**NAGLU (Alpha-N-acetylglucosaminidase) in Homo sapiens (entries 1 to 299 of 598)**

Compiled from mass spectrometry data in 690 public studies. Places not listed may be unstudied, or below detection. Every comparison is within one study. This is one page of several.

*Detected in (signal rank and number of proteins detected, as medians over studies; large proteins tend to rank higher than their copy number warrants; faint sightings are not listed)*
urine: #120 of 730 (15 studies, middle half 83 to 170)
retinal pigment epithelium: #520 of 7100 (1 study)
jejunal enteroids: #610 of 6700 (1 study)
prostate cancer organoids: #630 of 7100 (1 study)
cortex-derived Silk-Ovarioids: #180 of 580 (1 study)
medulla-derived Silk-Ovarioids: #190 of 580 (1 study)
synovial fibroblasts: #690 of 6000 (1 study)
hepatocyte-like cells: #540 of 3300 (1 study)
feces: #250 of 610 (1 study)
breast milk: #230 of 460 (1 study)
SW1710 cells: #560 of 2500 (1 study)
choroid plexus organoids: #910 of 6300 (1 study)
lentoid bodies: #1100 of 8700 (1 study)
UPMM3 cells: #670 of 3200 (1 study)
iPSC-derived astrocytes: #990 of 6800 (4 studies, 620 to 2200)
myospheres: #600 of 2500 (1 study)
blood serum: #270 of 480 (2 studies, 260 to 290)
differentiated neurons: #700 of 3200 (1 study)
kidney tubulointerstitium: #1000 of 6800 (1 study)
UPMM2 cells: #700 of 3000 (1 study)
iPSC-derived retinal pigment epithelium: #1200 of 7600 (1 study)
ReN-derived astrocytes: #640 of 2300 (1 study)
bone marrow mesenchymal stromal cells: #970 of 4800 (2 studies, 940 to 990)
MCF7-TR cells: #800 of 3100 (1 study)
blood plasma: #360 of 610 (8 studies, middle half 270 to 420)
prostate tumor orthograft (Homo sapiens with Mus musculus): #800 of 3000 (1 study)
iPSC-derived microglia: #1000 of 4800 (4 studies, 690 to 3200)
astrocytes: #1100 of 5600 (1 study)
brown adipocytes: #870 of 3100 (1 study)
pancreatic cancer cell lines: #950 of 3500 (1 study)
UPMD2 cells: #920 of 3200 (1 study)
jejunal mucosa: #1300 of 6400 (1 study)
amniotic fluid: #690 of 1700 (2 studies, 680 to 700)
aqueous humor: #550 of 1100 (3 studies, 550 to 580)
cardiac microtissue: #960 of 3300 (1 study)
microglia: #1400 of 7200 (1 study)
cultured adipocytes: #1300 of 6000 (1 study)
cardiac endothelial cells: #1600 of 8400 (1 study)
HBLAK cells: #850 of 2400 (1 study)
bone marrow stromal stem cells: #1100 of 3700 (1 study)
semen: #630 of 1300 (2 studies, 210 to 1000)
JJN-3 cells: #1700 of 8400 (1 study)
kidney endothelial cells: #1700 of 8500 (1 study)
EBC-1 cells: #1500 of 7100 (1 study)
adipose tissue mast cells: #1000 of 3000 (1 study)
sweat: #560 of 920 (2 studies, 550 to 570)
iPSC-derived macrophages: #1300 of 4500 (4 studies, 670 to 2300)
lung endothelial cells: #1700 of 8500 (1 study)
hepatic stellate cells: #1500 of 6400 (1 study)
adipocytes: #1000 of 3000 (1 study)
skeletal muscle myotubes: #1100 of 3400 (2 studies, 550 to 1700)
astrocytes (Homo sapiens with Severe acute respiratory syndrome coronavirus 2): #1400 of 5600 (1 study)
cerebrospinal fluid: #680 of 1300 (6 studies, 550 to 880)
patient-derived tumoroids: #1600 of 6600 (1 study)
LGG275 astrocytoma cells: #1400 of 5300 (1 study)
kidney cortex: #1300 of 4600 (2 studies, 800 to 1800)
kidney tubular epithelial cells: #1900 of 9200 (1 study)
tear fluid: #1000 of 2700 (4 studies, 490 to 2300)
Tig120 fibroblasts: #1200 of 3500 (1 study)
saliva: #580 of 860 (2 studies, 560 to 590)
induced hepatocytes: #1500 of 5900 (1 study)
pancreatic duct-like organoids: #1400 of 5200 (2 studies, 540 to 2300)
monocyte-derived macrophages: #1500 of 5700 (6 studies, 1000 to 2900)
astrocytes (Homo sapiens with Human immunodeficiency virus 1 with Severe acute respiratory syndrome coronavirus 2): #1500 of 5600 (1 study)
carotid artery: #940 of 2200 (1 study)
HepAD38 cells: #1300 of 4400 (1 study)
proximal tubular epithelial cells: #1600 of 6400 (1 study)
LNCaP cells: #1600 of 6000 (7 studies, 850 to 1900)
subcutaneous adipose tissue: #1300 of 3900 (1 study)
hESC-derived organoids: #1800 of 7200 (1 study)
blood outgrowth endothelial cells: #1900 of 8300 (1 study)
TT cells: #1900 of 8100 (1 study)
skin mast cells: #1100 of 2900 (1 study)
3D intestinal model: #700 of 1100 (1 study)
tear fluid and conjunctival cells: #710 of 1100 (1 study)
jejunal enterocytes: #1700 of 6200 (1 study)
valve interstitial cells: #1900 of 7600 (1 study)
kidney: #1200 of 3200 (7 studies, 580 to 2500)
intestinal epithelial cell monolayers: #1600 of 5500 (1 study)
aortic endothelial cells: #2100 of 8600 (1 study)
HFF cells infected with parasites (Toxoplasma gondii with Homo sapiens): #1400 of 4000 (1 study)
differentiated neural progenitor cells: #1700 of 5900 (1 study)
sputum: #1200 of 2600 (1 study)
NCI-H292 cells: #1000 of 2000 (1 study)
liver endothelial cells: #2100 of 8400 (1 study)
thyroid gland: #1500 of 4100 (2 studies, 610 to 2400)
breast tumor: #1600 of 4600 (3 studies, 1600 to 2600)
T47D cells: #1500 of 4300 (8 studies, middle half 1400 to 2100)
cardiac fibroblasts: #1300 of 3200 (2 studies, 940 to 1700)
D283 Med cells: #2300 of 9600 (1 study)
MRC-5 cells: #1800 of 5900 (1 study)
intestine: #1200 of 2600 (1 study)
bronchoalveolar lavage fluid: #1100 of 2000 (1 study)
endothelial colony forming cells: #2200 of 8300 (1 study)
iPSC-derived endothelial cells: #2000 of 6700 (1 study)
brain endothelial cells: #2300 of 8500 (1 study)
hepatocytes: #1600 of 4100 (5 studies, 1300 to 2000)
MCF7 and T47D cells: #2100 of 7400 (1 study)
HFF-1 cells (Homo sapiens with Human betaherpesvirus 5): #1800 of 5100 (1 study)
ES-2 cells: #1700 of 4800 (1 study)
colon cancer cells: #2000 of 6100 (1 study)
coronary artery smooth muscle cells: #1500 of 3600 (2 studies)
adrenal gland: #2000 of 6300 (3 studies, 1700 to 2100)
articular chondrocytes: #2200 of 7200 (1 study)
KURAMOCHI cells: #1800 of 5100 (1 study)
3D bone model: #1500 of 3300 (1 study)
enteroids: #2000 of 6300 (1 study)
ARPE-19 cells: #2300 of 8300 (1 study)
iPSC-derived cardiomyocytes: #2100 of 6500 (3 studies, 2000 to 4100)
podocytes: #1300 of 2400 (1 study)
MRC-5 cells (Homo sapiens with Simian adenovirus Y25 with Severe acute respiratory syndrome coronavirus 2): #2000 of 5900 (1 study)
pancreatic stellate cells: #1700 of 4200 (1 study)
glioblastoma cells: #2200 of 6800 (4 studies, 1600 to 4100)
BT-474 cells: #2000 of 5800 (4 studies, 1700 to 3900)
myotubes: #1300 of 2500 (1 study)
cortical organoids: #1900 of 4900 (4 studies, 990 to 3400)
skin fibroblasts: #1700 of 4100 (7 studies, 1000 to 2100)
hepatic progenitor cells: #1500 of 3400 (1 study)
cerebral organoids: #2100 of 6100 (7 studies, 520 to 4400)
Hs 578T cells: #2000 of 5500 (1 study)
head and neck squamous cell carcinoma tumor: #2600 of 9200 (1 study)
bone marrow stromal cells: #1400 of 2800 (2 studies, 1000 to 1800)
LNCaP AI cells: #2200 of 6700 (1 study)
granulosa cells: #1700 of 4000 (4 studies, 1300 to 2000)
placenta barrier model: #2300 of 7000 (1 study)
pericytes: #2200 of 6500 (1 study)
92-1 cells: #1500 of 2900 (1 study)
SCaBER cells: #2100 of 5400 (1 study)
macrophages: #1700 of 3600 (2 studies, 1400 to 2000)
pancreatic β-like cell spheroids: #1400 of 2400 (1 study)
BJ fibroblasts: #1400 of 2500 (1 study)
melanoma: #2400 of 7300 (3 studies, 2000 to 2900)
metastatic pancreatic ductal adenocarcinoma tumor: #2400 of 7000 (1 study)
iPS cells: #1800 of 3800 (4 studies, 1400 to 5800)
HFF-1 cells: #2400 of 7200 (2 studies, 1800 to 3100)
SK-HEP-1 cells: #1800 of 3600 (1 study)
NCI-H660 cells: #2900 of 9500 (1 study)
placenta: #1500 of 2500 (1 study)
cancer-associated fibroblasts: #2400 of 6700 (2 studies, 2200 to 2700)
stem cell-derived islets: #2000 of 4700 (1 study)
mammary xenograft tumor (Homo sapiens with Mus musculus): #2700 of 8100 (1 study)
NCI-H929 cells: #2800 of 8500 (1 study)
circulating osteoprogenitor cells: #1600 of 2900 (1 study)
diffuse intrinsic pontine glioma cells: #1700 of 3300 (1 study)
dermal fibroblasts: #2300 of 5700 (8 studies, middle half 1700 to 3200)
foreskin fibroblasts: #1700 of 3000 (3 studies, 1600 to 3300)
LPS141 cells: #2500 of 6600 (1 study)
iPSC-derived midbrain dopaminergic neurons: #2500 of 6800 (2 studies, 2000 to 3000)
iPSC-derived cardioids: #2100 of 4600 (1 study)
hepatocyte spheroids: #1900 of 3700 (1 study)
liver sinusoidal endothelial cells: #2600 of 6800 (1 study)
kidney tubules: #2200 of 5000 (1 study)
SaOS-2 cells: #2300 of 5400 (2 studies, 1000 to 3600)
Calu-3 cells: #2700 of 7400 (2 studies, 2600 to 2900)
GSC456 glioblastoma stem cells: #2600 of 7000 (1 study)
bone marrow mesenchymal stem cells: #2000 of 4000 (1 study)
MCF-7 cells: #2400 of 5900 (23 studies, middle half 2100 to 2800)
pericytes (Homo sapiens with Severe acute respiratory syndrome coronavirus 2): #2600 of 6500 (1 study)
RT-112 cells: #1600 of 2600 (1 study)
soleus muscle: #2400 of 5800 (1 study)
aortic smooth muscle cells: #2300 of 5300 (1 study)
U251 cells: #2600 of 6600 (2 studies, 2200 to 3100)
cytotrophoblast progenitor cells: #1700 of 2900 (1 study)
dental pulp stem cells: #2100 of 4400 (1 study)
lung: #3200 of 9800 (2 studies, 2300 to 4100)
RH36 cells: #2100 of 4300 (1 study)
HUVEC: #2800 of 7500 (4 studies, 1900 to 4400)
epidermis of skin equivalent: #2000 of 3700 (1 study)
prostate: #1600 of 2500 (3 studies, 720 to 1800)
liver metastasis: #2700 of 7000 (1 study)
nasal mucosa: #2100 of 4000 (1 study)
JHOC-5 cells: #2300 of 5100 (1 study)
high-grade glioma: #2200 of 4600 (1 study)
SW1463 cells: #3000 of 8600 (1 study)
MM.1S cells: #2700 of 6800 (5 studies, 2500 to 4400)
induced neurons: #2900 of 7600 (3 studies, 1300 to 6100)
Huh7 cells (Homo sapiens with SARS coronavirus): #2600 of 6500 (1 study)
pancreatic neuroendocrine neoplasm: #2800 of 7000 (1 study)
iPSC-derived neural cells: #3000 of 8300 (1 study)
midbrain organoids: #2600 of 6300 (1 study)
NCH82 cells: #1700 of 2600 (1 study)
brain: #2600 of 6300 (1 study)
Hep3B2.1-7 cells: #2700 of 6600 (1 study)
pericytes (Homo sapiens with Human immunodeficiency virus 1 with Severe acute respiratory syndrome coronavirus 2): #2700 of 6500 (1 study)
Calu-3 cells (Homo sapiens with Severe acute respiratory syndrome coronavirus 2): #2900 of 7400 (4 studies, 1800 to 3200)
CaOV3 cells: #2400 of 5000 (1 study)
primary hepatocytes: #2500 of 5400 (2 studies, 1900 to 3100)
skin: #2000 of 3400 (7 studies, 390 to 3100)
N/TERT-1 keratinocytes: #2900 of 6900 (1 study)
pancreatic islets: #2900 of 6900 (1 study)
OE19 cells: #2000 of 3200 (1 study)
iPSC-derived astrocytes (Homo sapiens with JC polyomavirus): #3000 of 7600 (1 study)
liver spheroids: #2700 of 5900 (1 study)
Caco-2 cells: #2900 of 6800 (3 studies, 2700 to 3800)
olfactory neuroepithelial cells: #1900 of 2900 (1 study)
EA.hy926 cells: #3200 of 7900 (2 studies, 2700 to 3700)
patient-derived glioblastoma cells: #2300 of 4100 (1 study)
brainstem organoids: #2000 of 3000 (1 study)
IGROV1 cells: #2600 of 5200 (1 study)
Huh7 cells (Homo sapiens with Severe acute respiratory syndrome coronavirus 2): #3200 of 7600 (1 study)
lung adenocarcinoma cells: #3100 of 7100 (2 studies, 2600 to 3600)
MUTZ-3 cells: #2300 of 4200 (1 study)
dermal microvascular endothelial cells: #2900 of 6500 (1 study)
SK-OV-3 cells: #2500 of 4900 (2 studies, 1700 to 3400)
cardiac organoids: #2600 of 5200 (2 studies, 2000 to 3200)
KGN cells: #2500 of 4600 (2 studies, 2100 to 2800)
colon mucosa: #2600 of 4900 (1 study)
HepG2 cells: #3100 of 7000 (16 studies, middle half 2400 to 3400)
WM239A cells: #3100 of 7200 (1 study)
colorectal cancer organoids: #2900 of 6400 (1 study)
cultured cancer cells: #3400 of 8300 (1 study)
A549 cells (Homo sapiens with Human adenovirus C serotype 5): #2800 of 5600 (1 study)
fibroblasts (Homo sapiens with Murine respirovirus): #3200 of 7300 (1 study)
NIH:OVCAR-3 cells: #2600 of 4900 (1 study)
fibroblasts: #3000 of 6800 (5 studies, 1800 to 4600)
A2780 cells: #2900 of 6100 (2 studies, 2800 to 3000)
iPSC-derived dopaminergic neurons: #3500 of 8800 (1 study)
hTERT RPE-1 cells: #3200 of 7100 (1 study)
HSMM-C3 cells: #2400 of 4100 (1 study)
coronary artery endothelial cells: #2600 of 4800 (2 studies, 2500 to 2600)
liver: #2600 of 4900 (14 studies, middle half 2100 to 2700)
paraganglioma: #2200 of 3500 (1 study)
mesenchymal stem cells: #2700 of 5100 (4 studies, 1100 to 4500)
rectal cancer: #2400 of 4000 (1 study)
colon organoids: #2800 of 5400 (2 studies, 1400 to 4300)
blood neutrophils: #2700 of 5000 (1 study)
lung tumor: #3100 of 6600 (3 studies, 2300 to 3400)
AMO-1 cells: #2800 of 5300 (1 study)
colon: #2600 of 4500 (2 studies, 2500 to 2800)
ovarian tumor: #3400 of 7300 (3 studies, 3000 to 4200)
glioma stem cells: #3600 of 8500 (2 studies, 3400 to 3800)
BJ-5ta cells: #3100 of 6400 (1 study)
BT-549 cells: #3000 of 5900 (2 studies, 2200 to 3900)
HEK293T cells (Homo sapiens with Severe acute respiratory syndrome coronavirus 2): #2900 of 5200 (1 study)
HT-1080 cells: #3600 of 8200 (3 studies, 2300 to 3900)
VCaP cells: #3400 of 7100 (1 study)
NB1 cells: #3700 of 8300 (2 studies, 3400 to 4000)
pancreas: #3200 of 6200 (3 studies, 3100 to 3600)
22Rv1 cells: #3400 of 7000 (2 studies, 3000 to 3800)
breast: #3300 of 6600 (2 studies, 2900 to 3700)
iPSC-derived neurons: #3500 of 7500 (4 studies, 550 to 4100)
induced pluripotent stem cells: #3600 of 7500 (12 studies, middle half 2900 to 4700)
MDA-MB-231 cells: #3400 of 6700 (10 studies, middle half 2900 to 4300)
intestinal organoid monolayers (Homo sapiens with microbial community): #3300 of 6300 (1 study)
TEX cells: #3400 of 6800 (1 study)
renal proximal tubular epithelial cells (Homo sapiens with BK polyomavirus): #3600 of 7500 (1 study)
293T cells: #3600 of 7600 (1 study)
peripheral blood AML blasts: #3100 of 5500 (1 study)
renal proximal tubular epithelial cells: #3600 of 7500 (1 study)
293T cells (Homo sapiens with Severe acute respiratory syndrome coronavirus 2): #3700 of 7600 (1 study)
KYSE-270 cells: #3800 of 8300 (1 study)
DKFZ-BT66 cells: #3200 of 5700 (1 study)
meibomian gland carcinoma cells: #2600 of 3800 (1 study)
iPSC-derived cortical neurons: #3200 of 5500 (2 studies, 3000 to 3300)
stem cell-derived cardiomyocyte aggregates: #2700 of 4000 (1 study)
KMS-34 cells: #2900 of 4700 (1 study)
umbilical vein endothelial cells: #3300 of 5900 (3 studies, 2100 to 3600)
SU.86.86 cells: #3800 of 7900 (1 study)
Caco-2 cells (Homo sapiens with Severe acute respiratory syndrome coronavirus 2): #3700 of 7400 (1 study)
MDA-MB-415 cells: #2800 of 4000 (1 study)
OPM-2 cells: #3900 of 8100 (1 study)
prostate cancer cells: #4300 of 9600 (1 study)
K562 cells: #3600 of 7000 (5 studies, 2300 to 5600)
colon goblet cells: #3600 of 6800 (1 study)
transplanted colon organoids: #3000 of 4700 (1 study)
SK-MEL-28 cells: #4500 of 11000 (1 study)
HFFF-TERT fibroblasts (Homo sapiens with Human betaherpesvirus 5): #3700 of 7000 (2 studies, 2000 to 5300)
NCI-H2030 cells: #3400 of 6200 (1 study)
carotid atherosclerotic plaque: #2900 of 4400 (1 study)
skin-derived mast cells: #2800 of 4100 (1 study)
MDA-MB-231-LM2 cells: #3300 of 5600 (1 study)
HEK293T cells: #3700 of 7000 (13 studies, middle half 2900 to 4700)
A549 cells (Homo sapiens with Influenza A virus): #4200 of 8800 (2 studies, 3700 to 4600)
U-87 MG cells: #4000 of 7900 (2 studies, 3800 to 4200)
MEL202 R625G-DEG cells: #4000 of 7900 (1 study)
pancreatic tumor: #4100 of 8200 (2 studies, 3100 to 5000)
HPAC cells: #3500 of 6100 (1 study)
tumor: #3500 of 6200 (1 study)
temporal artery: #2900 of 4200 (1 study)
embryonic stem cells: #3800 of 7100 (6 studies, 1900 to 6300)
THP-1 macrophages: #3400 of 5600 (1 study)
dermal lymphatic endothelial cells: #3100 of 4600 (1 study)
HFFF2 cells: #3700 of 6700 (1 study)
HT-29 cells: #4400 of 9400 (2 studies, 4100 to 4700)
ovarian carcinoma: #3000 of 4400 (1 study)
MCF10A cells: #3600 of 6300 (3 studies, 3200 to 4200)
bile duct: #3100 of 4600 (1 study)
Huh7 cells (Homo sapiens with MERS coronavirus): #3800 of 6900 (1 study)
exocrine pancreas: #3700 of 6700 (1 study)
BE(2)-C cells: #3900 of 7400 (1 study)
SK-MEL-2 cells: #3700 of 6600 (1 study)
LS180 cells: #4800 of 11000 (1 study)
LS174T cells: #3600 of 6000 (1 study)
DAOY cells: #3900 of 7000 (1 study)
lung microvascular endothelial cells: #3100 of 4600 (1 study)
organotypic epidermis: #3800 of 6700 (1 study)
SK-BR-3 cells: #3500 of 5600 (1 study)
T-REx-293 cells: #4400 of 8900 (1 study)
A-498 cells: #4000 of 7400 (1 study)